# Tc00.1047053506649.70 (fructose-bisphosphatase) in Trypanosoma cruzi

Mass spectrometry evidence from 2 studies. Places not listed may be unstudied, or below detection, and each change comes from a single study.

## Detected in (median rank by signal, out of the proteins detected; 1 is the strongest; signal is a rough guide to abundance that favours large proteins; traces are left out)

epimastigotes — rank 930 of 7500 (1 study)
cultured cells — rank 640 of 1900 (1 study)
trypomastigotes — rank 920 of 3400 (1 study)
cultured cells — rank 920 of 1900 (1 study)
amastigotes — rank 1700 of 4700 (1 study)

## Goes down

amastigote vs epimastigote stage [Trypanosoma cruzi CL Brener parasites]: 2.3-fold (n=8)